APZ42_024656 (Acyl-CoA dehydrogenase family member 9, mitochondrial) in Daphnia magna [A0A164TVE5]

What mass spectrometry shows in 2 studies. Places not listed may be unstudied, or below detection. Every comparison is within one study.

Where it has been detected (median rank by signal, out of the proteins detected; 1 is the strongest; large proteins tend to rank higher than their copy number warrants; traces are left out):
- gut | no. 680 of 5000 (1 study)
- whole organism | no. 700 of 2300 (1 study)
- whole body | no. 1000 of 4400 (1 study)